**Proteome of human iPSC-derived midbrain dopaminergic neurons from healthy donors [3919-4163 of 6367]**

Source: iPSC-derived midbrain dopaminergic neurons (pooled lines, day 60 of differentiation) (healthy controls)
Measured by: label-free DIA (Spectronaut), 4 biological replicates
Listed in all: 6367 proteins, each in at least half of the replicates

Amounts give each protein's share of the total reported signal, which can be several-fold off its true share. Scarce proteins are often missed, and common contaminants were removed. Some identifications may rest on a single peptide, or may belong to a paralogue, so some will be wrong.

3919. MT3 – Metallothionein-3 | 24 ppm
3920. EDC3 – Enhancer of mRNA-decapping protein 3 | 24 ppm
3921. ZW10 – Centromere/kinetochore protein zw10 homolog | 24 ppm
3922. GGT5 – Glutathione hydrolase 5 proenzyme | 23 ppm
3923. DIP2B – Disco-interacting protein 2 homolog B | 23 ppm
3924. ELN – Elastin | 23 ppm
3925. HECTD4 – Probable E3 ubiquitin-protein ligase HECTD4 | 23 ppm
3926. REEP6 – Receptor expression-enhancing protein 6 | 23 ppm
3927. SLC16A2 – Monocarboxylate transporter 8 | 23 ppm
3928. UBE2A – Ubiquitin-conjugating enzyme E2 A | 23 ppm
3929. TMEM87B – Transmembrane protein 87B | 23 ppm
3930. SNAPC4 – snRNA-activating protein complex subunit 4 | 23 ppm
3931. SEMA3C – Semaphorin-3C | 23 ppm
3932. FHIP2A – FHF complex subunit HOOK interacting protein 2A | 23 ppm
3933. FOXK1 – Forkhead box protein K1 | 23 ppm
3934. RAB3IL1 – Guanine nucleotide exchange factor for Rab-3A | 23 ppm
3935. MRPL14 – Large ribosomal subunit protein uL14m | 23 ppm
3936. ATE1 – Arginyl-tRNA--protein transferase 1 | 23 ppm
3937. ZFP36L1 – mRNA decay activator protein ZFP36L1 | 23 ppm
3938. CCDC25 – Coiled-coil domain-containing protein 25 | 23 ppm
3939. MKRN2 – E3 ubiquitin-protein ligase makorin-2 | 23 ppm
3940. AGTPBP1 – Cytosolic carboxypeptidase 1 | 23 ppm
3941. RING1 – E3 ubiquitin-protein ligase RING1 | 23 ppm
3942. PI4KA – Phosphatidylinositol 4-kinase alpha | 23 ppm
3943. PDCL – Phosducin-like protein | 23 ppm
3944. SEC24B – Protein transport protein Sec24B | 23 ppm
3945. PLSCR3 – Phospholipid scramblase 3 | 23 ppm
3946. VPS8 – Vacuolar protein sorting-associated protein 8 homolog | 23 ppm
3947. SGCD – Delta-sarcoglycan | 23 ppm
3948. SLC41A3 – Solute carrier family 41 member 3 | 23 ppm
3949. ZNF706 – Zinc finger protein 706 | 23 ppm
3950. FOXC1 – Forkhead box protein C1 | 23 ppm
3951. CTNNBIP1 – Beta-catenin-interacting protein 1 | 23 ppm
3952. KPNA1 – Importin subunit alpha-5 | 23 ppm
3953. TMEM9B – Transmembrane protein 9B | 23 ppm
3954. BCAP29 – B-cell receptor-associated protein 29 | 23 ppm
3955. ATRN – Attractin | 23 ppm
3956. COASY – Bifunctional coenzyme A synthase | 23 ppm
3957. CRYBB1 – Beta-crystallin B1 | 23 ppm
3958. FITM2 – Acyl-coenzyme A diphosphatase FITM2 | 23 ppm
3959. CBLN1 – Cerebellin-1 | 23 ppm
3960. CPSF1 – Cleavage and polyadenylation specificity factor subunit 1 | 23 ppm
3961. CHAMP1 – Chromosome alignment-maintaining phosphoprotein 1 | 23 ppm
3962. ZFR – Zinc finger RNA-binding protein | 23 ppm
3963. PCDHGB4 – Protocadherin gamma-B4 | 23 ppm
3964. SLC35E1 – Solute carrier family 35 member E1 | 23 ppm
3965. SRPK2 – SRSF protein kinase 2 | 23 ppm
3966. MADD – MAP kinase-activating death domain protein | 23 ppm
3967. SMARCC1 – SWI/SNF complex subunit SMARCC1 | 23 ppm
3968. IGF2 – Insulin-like growth factor 2 | 23 ppm
3969. PTPN14 – Tyrosine-protein phosphatase non-receptor type 14 | 23 ppm
3970. RAB32 – Ras-related protein Rab-32 | 23 ppm
3971. GRM7 – Metabotropic glutamate receptor 7 | 23 ppm
3972. PTDSS1 – Phosphatidylserine synthase 1 | 23 ppm
3973. PKN1 – Serine/threonine-protein kinase N1 | 23 ppm
3974. DHX29 – ATP-dependent RNA helicase DHX29 | 23 ppm
3975. DPH5 – Diphthine methyl ester synthase | 23 ppm
3976. COG5 – Conserved oligomeric Golgi complex subunit 5 | 23 ppm
3977. SYT17 – Synaptotagmin-17 | 23 ppm
3978. STARD10 – START domain-containing protein 10 | 23 ppm
3979. SLC25A46 – Mitochondrial outer membrane protein SLC25A46 | 23 ppm
3980. LPCAT4 – Lysophospholipid acyltransferase LPCAT4 | 23 ppm
3981. UBE2L6 – Ubiquitin/ISG15-conjugating enzyme E2 L6 | 23 ppm
3982. SLC25A20 – Mitochondrial carnitine/acylcarnitine carrier protein | 23 ppm
3983. ADGRL3 – Adhesion G protein-coupled receptor L3 | 23 ppm
3984. COMMD8 – COMM domain-containing protein 8 | 23 ppm
3985. TAOK1 – Serine/threonine-protein kinase TAO1 | 23 ppm
3986. EHBP1 – EH domain-binding protein 1 | 23 ppm
3987. LRRFIP2 – Leucine-rich repeat flightless-interacting protein 2 | 23 ppm
3988. CAMSAP3 – Calmodulin-regulated spectrin-associated protein 3 | 23 ppm
3989. KIAA0319L – Dyslexia-associated protein KIAA0319-like protein | 23 ppm
3990. FAAH – Fatty-acid amide hydrolase 1 | 23 ppm
3991. GTF2E1 – General transcription factor IIE subunit 1 | 23 ppm
3992. ALDH16A1 – Aldehyde dehydrogenase family 16 member A1 | 23 ppm
3993. SCD5 – Stearoyl-CoA desaturase 5 | 23 ppm
3994. KMT2C – Histone-lysine N-methyltransferase 2C | 23 ppm
3995. COG8 – Conserved oligomeric Golgi complex subunit 8 | 23 ppm
3996. THNSL1 – Threonine synthase-like 1 | 23 ppm
3997. TM9SF1 – Transmembrane 9 superfamily member 1 | 23 ppm
3998. C17orf75 – Protein Njmu-R1 | 23 ppm
3999. RABL6 – Rab-like protein 6 | 23 ppm
4000. POLR2A – DNA-directed RNA polymerase II subunit RPB1 | 23 ppm
4001. PLCB1 – 1-phosphatidylinositol 4,5-bisphosphate phosphodiesterase beta-1 | 22 ppm
4002. CBR3 – Carbonyl reductase [NADPH] 3 | 22 ppm
4003. PID1 – PTB-containing, cubilin and LRP1-interacting protein | 22 ppm
4004. CTIF – CBP80/20-dependent translation initiation factor | 22 ppm
4005. FKBP15 – FK506-binding protein 15 | 22 ppm
4006. CAMKK2 – Calcium/calmodulin-dependent protein kinase kinase 2 | 22 ppm
4007. SMARCA5 – SWI/SNF-related matrix-associated actin-dependent regulator of chromatin subfamily A member 5 | 22 ppm
4008. SMAD4 – Mothers against decapentaplegic homolog 4 | 22 ppm
4009. GET1 – Guided entry of tail-anchored proteins factor 1 | 22 ppm
4010. ARMC6 – Armadillo repeat-containing protein 6 | 22 ppm
4011. EPS8 – Epidermal growth factor receptor kinase substrate 8 | 22 ppm
4012. DHTKD1 – 2-oxoadipate dehydrogenase complex component E1 | 22 ppm
4013. TSR2 – Pre-rRNA-processing protein TSR2 homolog | 22 ppm
4014. LYSMD1 – LysM and putative peptidoglycan-binding domain-containing protein 1 | 22 ppm
4015. NPTX1 – Neuronal pentraxin-1 | 22 ppm
4016. SLC66A2 – Solute carrier family 66 member 2 | 22 ppm
4017. LONRF2 – LON peptidase N-terminal domain and RING finger protein 2 | 22 ppm
4018. PLPP3 – Phospholipid phosphatase 3 | 22 ppm
4019. SCARB1 – Scavenger receptor class B member 1 | 22 ppm
4020. RBM27 – RNA-binding protein 27 | 22 ppm
4021. MT-ND3 – NADH-ubiquinone oxidoreductase chain 3 | 22 ppm
4022. GIT2 – ARF GTPase-activating protein GIT2 | 22 ppm
4023. YME1L1 – ATP-dependent zinc metalloprotease YME1L1 | 22 ppm
4024. POLR2G – DNA-directed RNA polymerase II subunit RPB7 | 22 ppm
4025. RNF185 – E3 ubiquitin-protein ligase RNF185 | 22 ppm
4026. GDAP2 – Ganglioside-induced differentiation-associated protein 2 | 22 ppm
4027. INHBA – Inhibin beta A chain | 22 ppm
4028. DHX36 – ATP-dependent DNA/RNA helicase DHX36 | 22 ppm
4029. CWC15 – Spliceosome-associated protein CWC15 homolog | 22 ppm
4030. PNPLA8 – Calcium-independent phospholipase A2-gamma | 22 ppm
4031. FBLN7 – Fibulin-7 | 22 ppm
4032. NEO1 – Neogenin | 22 ppm
4033. PXN – Paxillin | 22 ppm
4034. NF1 – Neurofibromin | 22 ppm
4035. TMEFF2 – Tomoregulin-2 | 22 ppm
4036. SLC7A1 – High affinity cationic amino acid transporter 1 | 22 ppm
4037. TCEAL4 – Transcription elongation factor A protein-like 4 | 22 ppm
4038. GAR1 – H/ACA ribonucleoprotein complex subunit 1 | 22 ppm
4039. AAMP – Angio-associated migratory cell protein | 22 ppm
4040. ALG11 – GDP-Man:Man(3)GlcNAc(2)-PP-Dol alpha-1,2-mannosyltransferase | 22 ppm
4041. MRPL23 – Large ribosomal subunit protein uL23m | 22 ppm
4042. INPP5A – Inositol polyphosphate-5-phosphatase A | 22 ppm
4043. GTF3C1 – General transcription factor 3C polypeptide 1 | 22 ppm
4044. MBD3 – Methyl-CpG-binding domain protein 3 | 22 ppm
4045. FBLN2 – Fibulin-2 | 22 ppm
4046. SUPT16H – FACT complex subunit SPT16 | 22 ppm
4047. GPN1 – GPN-loop GTPase 1 | 22 ppm
4048. GPRC5A – Retinoic acid-induced protein 3 | 22 ppm
4049. SVIP – Small VCP/p97-interacting protein | 22 ppm
4050. PSD2 – PH and SEC7 domain-containing protein 2 | 22 ppm
4051. SCRIB – Protein scribble homolog | 22 ppm
4052. NUDT9 – ADP-ribose pyrophosphatase, mitochondrial | 22 ppm
4053. BST1 – ADP-ribosyl cyclase/cyclic ADP-ribose hydrolase 2 | 22 ppm
4054. CCDC136 – Coiled-coil domain-containing protein 136 | 22 ppm
4055. HMOX1 – Heme oxygenase 1 | 22 ppm
4056. RBM17 – Splicing factor 45 | 22 ppm
4057. RNF214 – RING finger protein 214 | 22 ppm
4058. POLR1C – DNA-directed RNA polymerases I and III subunit RPAC1 | 22 ppm
4059. OSBPL2 – Oxysterol-binding protein-related protein 2 | 21 ppm
4060. SNRNP27 – U4/U6.U5 small nuclear ribonucleoprotein 27 kDa protein | 21 ppm
4061. HGH1 – Protein HGH1 homolog | 21 ppm
4062. TECPR1 – Tectonin beta-propeller repeat-containing protein 1 | 21 ppm
4063. DCP1A – mRNA-decapping enzyme 1A | 21 ppm
4064. VANGL1 – Vang-like protein 1 | 21 ppm
4065. SUOX – Sulfite oxidase, mitochondrial | 21 ppm
4066. GLUL – Glutamine synthetase | 21 ppm
4067. SOX9 – Transcription factor SOX-9 | 21 ppm
4068. GOLGA4 – Golgin subfamily A member 4 | 21 ppm
4069. SLC9A7 – Sodium/hydrogen exchanger 7 | 21 ppm
4070. SNX15 – Sorting nexin-15 | 21 ppm
4071. WDR91 – WD repeat-containing protein 91 | 21 ppm
4072. OGDHL – 2-oxoglutarate dehydrogenase-like, mitochondrial | 21 ppm
4073. BMPR2 – Bone morphogenetic protein receptor type-2 | 21 ppm
4074. ELOVL1 – Very long chain fatty acid elongase 1 | 21 ppm
4075. ADAP1 – Arf-GAP with dual PH domain-containing protein 1 | 21 ppm
4076. MARK3 – MAP/microtubule affinity-regulating kinase 3 | 21 ppm
4077. DMRT1 – Doublesex- and mab-3-related transcription factor 1 | 21 ppm
4078. ACSS3 – Acyl-CoA synthetase short-chain family member 3, mitochondrial | 21 ppm
4079. LMBRD1 – Lysosomal cobalamin transport escort protein LMBD1 | 21 ppm
4080. NHLRC3 – NHL repeat-containing protein 3 | 21 ppm
4081. TNS1 – Tensin-1 | 21 ppm
4082. PRPF40A – Pre-mRNA-processing factor 40 homolog A | 21 ppm
4083. PLS1 – Plastin-1 | 21 ppm
4084. CCDC92 – Coiled-coil domain-containing protein 92 | 21 ppm
4085. WIPI1 – WD repeat domain phosphoinositide-interacting protein 1 | 21 ppm
4086. SUFU – Suppressor of fused homolog | 21 ppm
4087. CRHBP – Corticotropin-releasing factor-binding protein | 21 ppm
4088. CHERP – Calcium homeostasis endoplasmic reticulum protein | 21 ppm
4089. TIMMDC1 – Complex I assembly factor TIMMDC1, mitochondrial | 21 ppm
4090. ERG28 – Ergosterol biosynthetic protein 28 homolog | 21 ppm
4091. SUMO1 – Small ubiquitin-related modifier 1 | 21 ppm
4092. IGF1 – Insulin-like growth factor 1 | 21 ppm
4093. MECP2 – Methyl-CpG-binding protein 2 | 21 ppm
4094. PHLDB1 – Pleckstrin homology-like domain family B member 1 | 21 ppm
4095. SUN2 – SUN domain-containing protein 2 | 21 ppm
4096. RPAP3 – RNA polymerase II-associated protein 3 | 21 ppm
4097. NFKB1 – Nuclear factor NF-kappa-B p105 subunit | 21 ppm
4098. PPP2R2D – Serine/threonine-protein phosphatase 2A 55 kDa regulatory subunit B delta isoform | 21 ppm
4099. AGTR2 – Type-2 angiotensin II receptor | 21 ppm
4100. NELFE – Negative elongation factor E | 21 ppm
4101. PNPLA6 – Patatin-like phospholipase domain-containing protein 6 | 21 ppm
4102. PET100 – Protein PET100 homolog, mitochondrial | 21 ppm
4103. VEZT – Vezatin | 21 ppm
4104. NUP54 – Nucleoporin p54 | 21 ppm
4105. VWA1 – von Willebrand factor A domain-containing protein 1 | 21 ppm
4106. HRAS – GTPase HRas | 21 ppm
4107. SLFN5 – Schlafen family member 5 | 21 ppm
4108. EIF2B2 – Translation initiation factor eIF2B subunit beta | 21 ppm
4109. CSNK1A1 – Casein kinase I isoform alpha | 21 ppm
4110. RBM26 – RNA-binding protein 26 | 21 ppm
4111. RBM22 – Pre-mRNA-splicing factor RBM22 | 21 ppm
4112. PRKAB2 – 5'-AMP-activated protein kinase subunit beta-2 | 21 ppm
4113. TIMM17B – Mitochondrial import inner membrane translocase subunit Tim17-B | 21 ppm
4114. TMEM230 – Transmembrane protein 230 | 21 ppm
4115. POLR2I – DNA-directed RNA polymerase II subunit RPB9 | 21 ppm
4116. CMC2 – COX assembly mitochondrial protein 2 homolog | 21 ppm
4117. CREG1 – Protein CREG1 | 21 ppm
4118. SYT13 – Synaptotagmin-13 | 21 ppm
4119. COL9A1 – Collagen alpha-1(IX) chain | 21 ppm
4120. HOMER3 – Homer protein homolog 3 | 21 ppm
4121. DHX16 – Pre-mRNA-splicing factor ATP-dependent RNA helicase DHX16 | 21 ppm
4122. POP4 – Ribonuclease P protein subunit p29 | 21 ppm
4123. KCTD8 – BTB/POZ domain-containing protein KCTD8 | 21 ppm
4124. P2RX4 – P2X purinoceptor 4 | 21 ppm
4125. RAB3D – Ras-related protein Rab-3D | 21 ppm
4126. SYF2 – Pre-mRNA-splicing factor SYF2 | 21 ppm
4127. PLCD1 – 1-phosphatidylinositol 4,5-bisphosphate phosphodiesterase delta-1 | 21 ppm
4128. NUDT11 – Diphosphoinositol polyphosphate phosphohydrolase 3-beta | 21 ppm
4129. TFPI2 – Tissue factor pathway inhibitor 2 | 21 ppm
4130. CCDC184 – Coiled-coil domain-containing protein 184 | 21 ppm
4131. HTATSF1 – 17S U2 SnRNP complex component HTATSF1 | 21 ppm
4132. C8orf33 – UPF0488 protein C8orf33 | 21 ppm
4133. ARL4C – ADP-ribosylation factor-like protein 4C | 21 ppm
4134. NUDT10 – Diphosphoinositol polyphosphate phosphohydrolase 3-alpha | 21 ppm
4135. SLC22A23 – Solute carrier family 22 member 23 | 21 ppm
4136. RFLNA – Refilin-A | 21 ppm
4137. SDR39U1 – Epimerase family protein SDR39U1 | 20 ppm
4138. MRFAP1 – MORF4 family-associated protein 1 | 20 ppm
4139. PIK3R4 – Phosphoinositide 3-kinase regulatory subunit 4 | 20 ppm
4140. CLUH – Clustered mitochondria protein homolog | 20 ppm
4141. NEB – Nebulin | 20 ppm
4142. IFIT5 – Interferon-induced protein with tetratricopeptide repeats 5 | 20 ppm
4143. MAPK9 – Mitogen-activated protein kinase 9 | 20 ppm
4144. GRIA2 – Glutamate receptor 2 | 20 ppm
4145. POLR3F – DNA-directed RNA polymerase III subunit RPC6 | 20 ppm
4146. COMMD10 – COMM domain-containing protein 10 | 20 ppm
4147. ARGLU1 – Arginine and glutamate-rich protein 1 | 20 ppm
4148. NCBP2 – Nuclear cap-binding protein subunit 2 | 20 ppm
4149. PCYT1B – Choline-phosphate cytidylyltransferase B | 20 ppm
4150. ACOT8 – Acyl-coenzyme A thioesterase 8 | 20 ppm
4151. DVL3 – Segment polarity protein dishevelled homolog DVL-3 | 20 ppm
4152. UFSP2 – Ufm1-specific protease 2 | 20 ppm
4153. SNRPB2 – U2 small nuclear ribonucleoprotein B'' | 20 ppm
4154. SFRP4 – Secreted frizzled-related protein 4 | 20 ppm
4155. PTBP3 – Polypyrimidine tract-binding protein 3 | 20 ppm
4156. KIAA1217 – Sickle tail protein homolog | 20 ppm
4157. COL26A1 – Collagen alpha-1(XXVI) chain | 20 ppm
4158. NUFIP2 – FMR1-interacting protein NUFIP2 | 20 ppm
4159. SERPINB1 – Leukocyte elastase inhibitor | 20 ppm
4160. PEX14 – Peroxisomal membrane protein PEX14 | 20 ppm
4161. SORCS1 – VPS10 domain-containing receptor SorCS1 | 20 ppm
4162. ITGA6 – Integrin alpha-6 | 20 ppm
4163. PRKAA2 – 5'-AMP-activated protein kinase catalytic subunit alpha-2 | 20 ppm